## Arabidopsis thaliana rosettes after 10 minutes of 20 mM hydrogen peroxide compared with water

Whole rosettes of three-week-old Arabidopsis Col-0 plants were pre-incubated in water for one hour and then immersed in 20 mM hydrogen peroxide or in water for ten minutes before harvest. Hydrogen peroxide is a reactive oxygen species that acts as a stress signal and rapidly triggers calcium influx into leaf cells.

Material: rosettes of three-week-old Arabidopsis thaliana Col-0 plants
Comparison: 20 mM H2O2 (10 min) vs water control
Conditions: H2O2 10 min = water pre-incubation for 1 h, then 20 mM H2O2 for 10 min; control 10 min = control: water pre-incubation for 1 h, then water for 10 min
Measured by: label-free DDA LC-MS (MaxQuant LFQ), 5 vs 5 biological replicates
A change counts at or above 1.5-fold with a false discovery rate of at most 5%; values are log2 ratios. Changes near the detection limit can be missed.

Of 2506 proteins compared, 2 were higher and 2 lower in “H2O2 10 min” than in “control 10 min”.

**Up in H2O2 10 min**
LOX2, Lipoxygenase 2, chloroplastic [+1.7, 5/5 agree, q=0.002]
GLP1, Germin-like protein subfamily 3 member 1 [+0.7, 5/5 agree, q=0.05]

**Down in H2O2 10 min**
AT4G20760.1 [-1.0, 5/5 agree, q=0.03]
CAM6/CAM7, Calmodulin-6 [-0.8, 5/5 agree, q=0.05]

Very few proteins differ after only ten minutes. The largest increase is in chloroplast lipoxygenase 2, which catalyses the initial oxygenation step of jasmonate biosynthesis and is a classic wound and oxidative-stress marker. A calmodulin (CAM6/CAM7) is lower, a possible hint of altered calcium signalling components.